Title: Ferredoxin-dependent glutamate synthase, chloroplastic (GLSF) in Zea mays

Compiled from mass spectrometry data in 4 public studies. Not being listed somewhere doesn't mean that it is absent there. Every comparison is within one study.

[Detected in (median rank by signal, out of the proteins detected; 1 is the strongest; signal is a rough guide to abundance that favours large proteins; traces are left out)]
• leaf	no. 290 of 1200 (1 study)
• root	no. 500 of 2200 (3 studies, 290 to 920)

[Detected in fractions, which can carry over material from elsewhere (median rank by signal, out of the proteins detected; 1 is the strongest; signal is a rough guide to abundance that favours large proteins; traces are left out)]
• root apoplast, apoplastic fluid	no. 210 of 1200 (1 study)